PF3D7_1464800 Uncharacterized protein, Plasmodium falciparum [C6S3K0]

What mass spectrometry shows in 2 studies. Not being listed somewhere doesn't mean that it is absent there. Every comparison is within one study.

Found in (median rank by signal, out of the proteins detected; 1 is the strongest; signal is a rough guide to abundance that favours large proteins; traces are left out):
* stage V gametocytes [#1400 of 2300 (1 study)]

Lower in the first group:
* DPL deletion vs wild type, day 6 [Plasmodium falciparum IGP2 gametocytes in cultured human red blood cells]: quantified only in WT day 6 (n=4)
* DPL deletion vs wild type, day 12 [Plasmodium falciparum IGP2 gametocytes in cultured human red blood cells]: quantified only in WT day 12 (n=4)